# Saccharomyces cerevisiae Glycogenin-2 (GLG2)

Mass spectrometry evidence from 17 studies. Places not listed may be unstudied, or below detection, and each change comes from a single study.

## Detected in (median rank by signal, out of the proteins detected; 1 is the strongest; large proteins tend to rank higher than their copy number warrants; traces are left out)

• cultured cells [rank 1700 of 3800 (13 studies, middle half 1000 to 2300)]
• meiotic cells [rank 1600 of 2600 (1 study)]
• colonies [rank 1700 of 2500 (1 study)]

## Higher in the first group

• wild-type Saccharomyces cerevisiae cells grown in SCD medium | tunicamycin (4 h) vs untreated | quantified only in WT tunicamycin 4 h (n=4)
• whole cells of Saccharomyces cerevisiae strain BY4741 | oleate vs glucose as carbon source | 2.8-fold (n=4)

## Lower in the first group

• Saccharomyces cerevisiae P1 strain colonies grown 4 days on GMA medium | whi2 deletion vs wild type | 1.6-fold (n=3)
• Saccharomyces cerevisiae P1 strain colonies grown 4 days on GMA medium | psr1 psr2 double deletion vs wild type | 1.5-fold (n=3)